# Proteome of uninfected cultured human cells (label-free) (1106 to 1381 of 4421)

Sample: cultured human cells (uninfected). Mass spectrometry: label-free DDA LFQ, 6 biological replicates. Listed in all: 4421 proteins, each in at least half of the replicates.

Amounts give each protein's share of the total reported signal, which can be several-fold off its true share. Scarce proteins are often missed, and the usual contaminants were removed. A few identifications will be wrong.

symbol,accession,name,share (ppm)
CSNK2B,P67870,Casein kinase II subunit beta,120
HOOK3,Q86VS8,Protein Hook homolog 3,120
DDX47,Q9H0S4,Probable ATP-dependent RNA helicase DDX47,120
ZC3H15,Q8WU90,Zinc finger CCCH domain-containing protein 15,120
NOC2L,Q9Y3T9,Nucleolar complex protein 2 homolog,120
CKS1B,P61024,Cyclin-dependent kinases regulatory subunit 1,120
CLINT1,Q14677,Clathrin interactor 1,120
XPO1,O14980,Exportin-1,120
TXNDC17,Q9BRA2,Thioredoxin domain-containing protein 17,120
TXLNG,Q9NUQ3,Gamma-taxilin,120
PPAT,Q06203,Amidophosphoribosyltransferase,120
DNAJC9,Q8WXX5,DnaJ homolog subfamily C member 9,120
MAGED2,Q9UNF1,Melanoma-associated antigen D2,120
HAX1,O00165,HCLS1-associated protein X-1,120
HSDL2,Q6YN16,Hydroxysteroid dehydrogenase-like protein 2,120
GPATCH4,Q5T3I0,G patch domain-containing protein 4,120
NOB1,Q9ULX3,RNA-binding protein NOB1,120
BMS1,Q14692,Ribosome biogenesis protein BMS1 homolog,120
PQBP1,O60828,Polyglutamine-binding protein 1,120
GRHPR,Q9UBQ7,Glyoxylate reductase/hydroxypyruvate reductase,120
BAZ1A,Q9NRL2,Bromodomain adjacent to zinc finger domain protein 1A,120
SKP1,P63208,S-phase kinase-associated protein 1,120
PPP1R12A,O14974,Protein phosphatase 1 regulatory subunit 12A,120
DFFA,O00273,DNA fragmentation factor subunit alpha,120
CYC1,P08574,"Cytochrome c1, heme protein, mitochondrial",120
RBM10,P98175,RNA-binding protein 10,120
GRB2,P62993,Growth factor receptor-bound protein 2,120
NDUFA8,P51970,NADH dehydrogenase [ubiquinone] 1 alpha subcomplex subunit 8,120
CARS1,P49589,"Cysteine--tRNA ligase, cytoplasmic",120
LSM12,Q3MHD2,Protein LSM12,120
TTC1,Q99614,Tetratricopeptide repeat protein 1,120
PGLS,O95336,6-phosphogluconolactonase,120
CRKL,P46109,Crk-like protein,120
PRPSAP2,O60256,Phosphoribosyl pyrophosphate synthase-associated protein 2,120
PFKP,Q01813,"ATP-dependent 6-phosphofructokinase, platelet type",120
UCHL3,P15374,Ubiquitin carboxyl-terminal hydrolase isozyme L3,120
NDUFAF4,Q9P032,NADH dehydrogenase [ubiquinone] 1 alpha subcomplex assembly factor 4,120
KLC1,Q07866,Kinesin light chain 1,120
USP10,Q14694,Ubiquitin carboxyl-terminal hydrolase 10,120
VAPB,O95292,Vesicle-associated membrane protein-associated protein B/C,120
MARCKS,P29966,Myristoylated alanine-rich C-kinase substrate,120
UBE2O,Q9C0C9,(E3-independent) E2 ubiquitin-conjugating enzyme,120
CCDC86,Q9H6F5,Coiled-coil domain-containing protein 86,120
PPID,Q08752,Peptidyl-prolyl cis-trans isomerase D,120
PSMB2,P49721,Proteasome subunit beta type-2,120
LIN7C,Q9NUP9,Protein lin-7 homolog C,120
KRR1,Q13601,KRR1 small subunit processome component homolog,120
CNBP,P62633,CCHC-type zinc finger nucleic acid binding protein,110
DRG1,Q9Y295,Developmentally-regulated GTP-binding protein 1,110
MRPS31,Q92665,Small ribosomal subunit protein mS31,110
NOP53,Q9NZM5,Ribosome biogenesis protein NOP53,110
ACTR3,P61158,Actin-related protein 3,110
SCAMP3,O14828,Secretory carrier-associated membrane protein 3,110
LRPAP1,P30533,Alpha-2-macroglobulin receptor-associated protein,110
MFAP1,P55081,Microfibrillar-associated protein 1,110
PPP2CA,P67775,Serine/threonine-protein phosphatase 2A catalytic subunit alpha isoform,110
SUCLG2,Q96I99,"Succinate--CoA ligase [GDP-forming] subunit beta, mitochondrial",110
ATP6V1E1,P36543,V-type proton ATPase subunit E 1,110
SNX12,Q9UMY4,Sorting nexin-12,110
HMOX2,P30519,Heme oxygenase 2,110
SPART,Q8N0X7,Spartin,110
UMPS,P11172,Uridine 5'-monophosphate synthase,110
GSR,P00390,"Glutathione reductase, mitochondrial",110
NOP10,Q9NPE3,H/ACA ribonucleoprotein complex subunit 3,110
UBE2I,P63279,SUMO-conjugating enzyme UBC9,110
YME1L1,Q96TA2,ATP-dependent zinc metalloprotease YME1L1,110
AFDN,P55196,Afadin,110
BTF3L4,Q96K17,Transcription factor BTF3 homolog 4,110
EEF1E1,O43324,Eukaryotic translation elongation factor 1 epsilon-1,110
OTUB1,Q96FW1,Ubiquitin thioesterase OTUB1,110
MANF,P55145,Mesencephalic astrocyte-derived neurotrophic factor,110
DSTN,P60981,Destrin,110
NCAPD2,Q15021,Condensin complex subunit 1,110
DDX52,Q9Y2R4,Probable ATP-dependent RNA helicase DDX52,110
ITPA,Q9BY32,Inosine triphosphate pyrophosphatase,110
RAB1A,P62820,Ras-related protein Rab-1A,110
AKAP1,Q92667,"A-kinase anchor protein 1, mitochondrial",110
UPF3B,Q9BZI7,Regulator of nonsense transcripts 3B,110
AASDHPPT,Q9NRN7,L-aminoadipate-semialdehyde dehydrogenase-phosphopantetheinyl transferase,110
GNAI3,P08754,Guanine nucleotide-binding protein G(i) subunit alpha-3,110
POLR1A,O95602,DNA-directed RNA polymerase I subunit RPA1,110
QKI,Q96PU8,KH domain-containing RNA-binding protein QKI,110
HMBS,P08397,Porphobilinogen deaminase,110
MORF4L2,Q15014,Mortality factor 4-like protein 2,110
HINT2,Q9BX68,Adenosine 5'-monophosphoramidase HINT2,110
MRPL22,Q9NWU5,Large ribosomal subunit protein uL22m,110
ALDH5A1,P51649,"Succinate-semialdehyde dehydrogenase, mitochondrial",110
USP14,P54578,Ubiquitin carboxyl-terminal hydrolase 14,110
SCFD1,Q8WVM8,Sec1 family domain-containing protein 1,110
RBM17,Q96I25,Splicing factor 45,110
TFG,Q92734,Protein TFG,110
PMPCB,O75439,Mitochondrial-processing peptidase subunit beta,110
NOMO1,Q15155,BOS complex subunit NOMO1,110
CD2BP2,O95400,CD2 antigen cytoplasmic tail-binding protein 2,100
H1-0,P07305,Histone H1.0,100
RAB10,P61026,Ras-related protein Rab-10,100
DNAJB1,P25685,DnaJ homolog subfamily B member 1,100
GRWD1,Q9BQ67,Glutamate-rich WD repeat-containing protein 1,100
POLE3,Q9NRF9,DNA polymerase epsilon subunit 3,100
RNH1,P13489,Ribonuclease inhibitor,100
DDX39A,O00148,ATP-dependent RNA helicase DDX39A,100
ACTR2,P61160,Actin-related protein 2,100
SNRPA,P09012,U1 small nuclear ribonucleoprotein A,100
NSA2,O95478,Ribosome biogenesis protein NSA2 homolog,100
COPS2,P61201,COP9 signalosome complex subunit 2,100
MRPL13,Q9BYD1,Large ribosomal subunit protein uL13m,100
FAM120A,Q9NZB2,Constitutive coactivator of PPAR-gamma-like protein 1,100
NMT1,P30419,Glycylpeptide N-tetradecanoyltransferase 1,100
RPF2,Q9H7B2,Ribosome production factor 2 homolog,100
COPE,O14579,Coatomer subunit epsilon,100
RRP9,O43818,U3 small nucleolar RNA-interacting protein 2,100
CUL4B,Q13620,Cullin-4B,100
TTC4,O95801,Tetratricopeptide repeat protein 4,100
RCN2,Q14257,Reticulocalbin-2,100
FDPS,P14324,Farnesyl pyrophosphate synthase,100
VRK1,Q99986,Serine/threonine-protein kinase VRK1,100
TOMM40,O96008,Mitochondrial import receptor subunit TOM40 homolog,100
PSMD12,O00232,26S proteasome non-ATPase regulatory subunit 12,100
TSFM,P43897,"Elongation factor Ts, mitochondrial",100
DHX36,Q9H2U1,ATP-dependent DNA/RNA helicase DHX36,100
MRPL53,Q96EL3,Large ribosomal subunit protein mL53,100
SRRM1,Q8IYB3,Serine/arginine repetitive matrix protein 1,100
PPAN,Q9NQ55,Suppressor of SWI4 1 homolog,100
TIMM8B,Q9Y5J9,Mitochondrial import inner membrane translocase subunit Tim8 B,100
MAPK1,P28482,Mitogen-activated protein kinase 1,100
NDUFA7,O95182,NADH dehydrogenase [ubiquinone] 1 alpha subcomplex subunit 7,100
SNX6,Q9UNH7,Sorting nexin-6,100
CCDC6,Q16204,Coiled-coil domain-containing protein 6,100
TACO1,Q9BSH4,Translational activator of cytochrome c oxidase 1,100
H3-3A,P84243,Histone H3.3,100
CTNNBL1,Q8WYA6,Beta-catenin-like protein 1,100
CORO7-PAM16,A0A0A6YYL4,Coronin,100
NUFIP2,Q7Z417,FMR1-interacting protein NUFIP2,100
EEA1,Q15075,Early endosome antigen 1,100
NOSIP,Q9Y314,Nitric oxide synthase-interacting protein,100
GATC,O43716,"Glutamyl-tRNA(Gln) amidotransferase subunit C, mitochondrial",100
AK4,P27144,"Adenylate kinase 4, mitochondrial",99
MBD3,O95983,Methyl-CpG-binding domain protein 3,99
SNAP29,O95721,Synaptosomal-associated protein 29,99
MRPL47,Q9HD33,Large ribosomal subunit protein uL29m,99
ATAD1,Q8NBU5,Outer mitochondrial transmembrane helix translocase,99
SMAP,O00193,Small acidic protein,99
BCCIP,Q9P287,BRCA2 and CDKN1A-interacting protein,99
HSCB,Q8IWL3,Iron-sulfur cluster co-chaperone protein HscB,99
ELOC,Q15369,Elongin-C,99
KIF2A,O00139,Kinesin-like protein KIF2A,99
ACAA2,P42765,"3-ketoacyl-CoA thiolase, mitochondrial",99
DDX10,Q13206,Probable ATP-dependent RNA helicase DDX10,98
EEF1A2,Q05639,Elongation factor 1-alpha 2,98
IRF2BP2,Q7Z5L9,Interferon regulatory factor 2-binding protein 2,98
MRPS25,P82663,Small ribosomal subunit protein mS25,98
HBS1L,Q9Y450,HBS1-like protein,98
COA7,Q96BR5,Cytochrome c oxidase assembly factor 7,98
DENR,O43583,Density-regulated protein,98
MRPS18A,Q9NVS2,Large ribosomal subunit protein mL66,98
RPL7L1,Q6DKI1,Ribosomal protein uL30-like,98
AIP,O00170,AH receptor-interacting protein,98
TYMS,P04818,Thymidylate synthase,97
MRPL28,Q13084,Large ribosomal subunit protein bL28m,97
NTPCR,Q9BSD7,Cancer-related nucleoside-triphosphatase,97
PRPF31,Q8WWY3,U4/U6 small nuclear ribonucleoprotein Prp31,97
IGF2BP3,O00425,Insulin-like growth factor 2 mRNA-binding protein 3,97
PSME1,Q06323,Proteasome activator complex subunit 1,97
MRPL38,Q96DV4,Large ribosomal subunit protein mL38,97
PPIL1,Q9Y3C6,Peptidyl-prolyl cis-trans isomerase-like 1,97
UFC1,Q9Y3C8,Ubiquitin-fold modifier-conjugating enzyme 1,97
FAM136A,Q96C01,Protein FAM136A,97
SRI,P30626,Sorcin,97
CARHSP1,Q9Y2V2,Calcium-regulated heat-stable protein 1,97
OCIAD1,Q9NX40,OCIA domain-containing protein 1,97
ANKRD17,O75179,Ankyrin repeat domain-containing protein 17,97
MAP7D3,Q8IWC1,MAP7 domain-containing protein 3,97
MRPL58,Q14197,Large ribosomal subunit protein mL62,96
LTV1,Q96GA3,Protein LTV1 homolog,96
PYGL,P06737,"Glycogen phosphorylase, liver form",96
SPEN,Q96T58,Msx2-interacting protein,96
UBE2C,O00762,Ubiquitin-conjugating enzyme E2 C,96
FMR1,Q06787,Fragile X messenger ribonucleoprotein 1,96
COX6A1,P12074,"Cytochrome c oxidase subunit 6A1, mitochondrial",96
SMARCE1,Q969G3,SWI/SNF-related matrix-associated actin-dependent regulator of chromatin subfamily E member 1,96
PSMD9,O00233,26S proteasome non-ATPase regulatory subunit 9,95
COX7C,P15954,"Cytochrome c oxidase subunit 7C, mitochondrial",95
CEBPZ,Q03701,CCAAT/enhancer-binding protein zeta,95
ERLIN2,O94905,Erlin-2,95
TOP2B,Q02880,DNA topoisomerase 2-beta,95
MAT2B,Q9NZL9,Methionine adenosyltransferase 2 subunit beta,95
MRPL1,Q9BYD6,Large ribosomal subunit protein uL1m,95
SLC25A11,Q02978,Mitochondrial 2-oxoglutarate/malate carrier protein,95
CHD1,O14646,Chromodomain-helicase-DNA-binding protein 1,95
IDH2,P48735,"Isocitrate dehydrogenase [NADP], mitochondrial",95
FTL,P02792,Ferritin light chain,95
MRPS18B,Q9Y676,Small ribosomal subunit protein mS40,94
FAM98B,Q52LJ0,Protein FAM98B,94
PSME2,Q9UL46,Proteasome activator complex subunit 2,94
DAP3,P51398,Small ribosomal subunit protein mS29,94
NHP2,Q9NX24,H/ACA ribonucleoprotein complex subunit 2,94
DNAJC2,Q99543,DnaJ homolog subfamily C member 2,93
POLR1C,O15160,DNA-directed RNA polymerases I and III subunit RPAC1,93
LIG1,P18858,DNA ligase 1,93
LARP4,Q71RC2,La-related protein 4,93
USP7,Q93009,Ubiquitin carboxyl-terminal hydrolase 7,93
RBM22,Q9NW64,Pre-mRNA-splicing factor RBM22,93
CBFB,Q13951,Core-binding factor subunit beta,93
MTA1,Q13330,Metastasis-associated protein MTA1,93
EDC3,Q96F86,Enhancer of mRNA-decapping protein 3,93
CDC73,Q6P1J9,Parafibromin,93
MPST,P25325,3-mercaptopyruvate sulfurtransferase,92
KPNA3,O00505,Importin subunit alpha-4,92
PYM1,Q9BRP8,Partner of Y14 and mago,92
LRRFIP1,Q32MZ4,Leucine-rich repeat flightless-interacting protein 1,92
PSMB4,P28070,Proteasome subunit beta type-4,91
TRIR,Q9BQ61,Telomerase RNA component interacting RNase,91
MRE11,P49959,Double-strand break repair protein MRE11,91
CBX1,P83916,Chromobox protein homolog 1,90
CBX5,P45973,Chromobox protein homolog 5,90
DIDO1,Q9BTC0,Death-inducer obliterator 1,90
DLST,P36957,"Dihydrolipoyllysine-residue succinyltransferase component of 2-oxoglutarate dehydrogenase complex, mitochondrial",90
MRPL39,Q9NYK5,Large ribosomal subunit protein mL39,90
UBE2S,Q16763,Ubiquitin-conjugating enzyme E2 S,90
POLA1,P09884,DNA polymerase alpha catalytic subunit,90
METAP1,P53582,Methionine aminopeptidase 1,90
KRI1,Q8N9T8,Protein KRI1 homolog,90
G6PD,P11413,Glucose-6-phosphate 1-dehydrogenase,89
FXR2,P51116,RNA-binding protein FXR2,89
RIOK1,Q9BRS2,Serine/threonine-protein kinase RIO1,89
LMAN1,P49257,Protein ERGIC-53,89
RPRD1B,Q9NQG5,Regulation of nuclear pre-mRNA domain-containing protein 1B,89
PPIL4,Q8WUA2,Peptidyl-prolyl cis-trans isomerase-like 4,89
TMEM109,Q9BVC6,Voltage-gated monoatomic cation channel TMEM109,89
MRPL2,Q5T653,Large ribosomal subunit protein uL2m,88
TNKS1BP1,Q9C0C2,182 kDa tankyrase-1-binding protein,88
PGM3,O95394,Phosphoacetylglucosamine mutase,88
SMS,P52788,Spermine synthase,88
CDK2,P24941,Cyclin-dependent kinase 2,88
EIF4E,P06730,Eukaryotic translation initiation factor 4E,88
PHPT1,Q9NRX4,14 kDa phosphohistidine phosphatase,88
ZNF638,Q14966,Zinc finger protein 638,88
C8orf33,Q9H7E9,UPF0488 protein C8orf33,88
RPL26L1,Q9UNX3,Ribosomal protein uL24-like,88
LIMA1,Q9UHB6,LIM domain and actin-binding protein 1,88
LSM8,O95777,U6 snRNA-associated Sm-like protein LSm8,88
PNO1,Q9NRX1,RNA-binding protein PNO1,88
NUCB1,Q02818,Nucleobindin-1,87
NDUFB9,Q9Y6M9,NADH dehydrogenase [ubiquinone] 1 beta subcomplex subunit 9,87
NDUFS8,O00217,"NADH dehydrogenase [ubiquinone] iron-sulfur protein 8, mitochondrial",87
MTAP,Q13126,S-methyl-5'-thioadenosine phosphorylase,87
NCOA5,Q9HCD5,Nuclear receptor coactivator 5,87
COPS8,Q99627,COP9 signalosome complex subunit 8,87
LARP7,Q4G0J3,La-related protein 7,87
NOL7,Q9UMY1,U3 small nucleolar RNA-associated protein NOL7,87
SLTM,Q9NWH9,SAFB-like transcription modulator,86
MCTS1,Q9ULC4,Malignant T-cell-amplified sequence 1,86
THOC3,Q96J01,THO complex subunit 3,86
CSTF3,Q12996,Cleavage stimulation factor subunit 3,86
UBAP2,Q5T6F2,Ubiquitin-associated protein 2,86
MRPS5,P82675,Small ribosomal subunit protein uS5m,86
CTNNB1,P35222,Catenin beta-1,86
DKFZp686J1372,Q5HYB6,Epididymis luminal protein 189,85
ATXN2,Q99700,Ataxin-2,85
HELLS,Q9NRZ9,Lymphoid-specific helicase,85
UQCRFS1/UQCRFS1P1,P47985,"Cytochrome b-c1 complex subunit Rieske, mitochondrial",85
WDR77,Q9BQA1,Methylosome protein WDR77,85
MPG,P29372,DNA-3-methyladenine glycosylase,85
FKBP5,Q13451,Peptidyl-prolyl cis-trans isomerase FKBP5,85
MRPL50,Q8N5N7,Large ribosomal subunit protein mL50,85
EXOSC3,Q9NQT5,Exosome complex component RRP40,85
PAF1,Q8N7H5,RNA polymerase II-associated factor 1 homolog,85
HK2,P52789,Hexokinase-2,84
SQSTM1,Q13501,Sequestosome-1,84
STK26,Q9P289,Serine/threonine-protein kinase 26,84
WDR3,Q9UNX4,WD repeat-containing protein 3,84
KRT8,P05787,"Keratin, type II cytoskeletal 8",84
GFPT1,Q06210,Glutamine--fructose-6-phosphate aminotransferase [isomerizing] 1,84
SDCBP,O00560,Syntenin-1,84
AP3D1,O14617,AP-3 complex subunit delta-1,84
BRD4,O60885,Bromodomain-containing protein 4,84